Arabidopsis thaliana ACA4 (Calcium-transporting ATPase 4, plasma membrane-type) [O22218]

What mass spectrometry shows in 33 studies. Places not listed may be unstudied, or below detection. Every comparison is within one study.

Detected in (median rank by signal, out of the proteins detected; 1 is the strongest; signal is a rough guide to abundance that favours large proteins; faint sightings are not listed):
  shoot; #1800 of 5200 (4 studies, 890 to 2100)
  leaf; #1600 of 3100 (5 studies, 1300 to 2300)
  seedling; #1900 of 4500 (12 studies, middle half 1700 to 2400)
  rosette; #2000 of 4600 (2 studies, 1500 to 2400)
  seedling (Arabidopsis thaliana with Actinacidiphila cocklensis); #1700 of 2400 (1 study)
  root; #2800 of 6600 (5 studies, 2300 to 3200)
  whole plant; #2600 of 4600 (5 studies, 820 to 4400)

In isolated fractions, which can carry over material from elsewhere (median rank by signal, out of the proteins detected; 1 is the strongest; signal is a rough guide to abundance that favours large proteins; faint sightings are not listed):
  root, plasma membrane; #210 of 4800 (1 study)
  leaf, membranes; #180 of 2600 (1 study)
  leaf, Golgi apparatus; #170 of 730 (1 study)
  chloroplasts; #780 of 3700 (1 study)

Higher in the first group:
  10 mM KNO3 vs 1 mM KNO3, in Col-0 wild type, in roots of 11-day-old Arabidopsis thaliana seedlings: 1.7× (n=4)
  var1-1 mutant vs wild type, under cold stress at 12 °C, in whole Arabidopsis thaliana plants: 1.6× (n=3)

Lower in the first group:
  lincomycin vs untreated, in Col-0, in 6-day-old Arabidopsis thaliana Col-0 seedlings: 4.3× (n=3)
  nitrogen starvation vs control with nitrogen, in Arabidopsis thaliana Col-0 plants: 9.4× (n=4)
  nitrogen starvation vs control with nitrogen, in atg5 knockout, in Arabidopsis thaliana plants: 11× (n=4)
  carbon starvation vs control with carbon, in atg7 knockout, in Arabidopsis thaliana plants: 3.6× (n=4)
  nitrogen starvation vs control with nitrogen, in atg7 knockout, in Arabidopsis thaliana plants: 8.8× (n=4); this study has 2 more such comparisons

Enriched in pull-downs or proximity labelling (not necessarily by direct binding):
  SWP73B-YFP pull-down vs YFP-only control, in anti-GFP pull-downs from three-week-old Arabidopsis thaliana plants: 2.5× (n=6)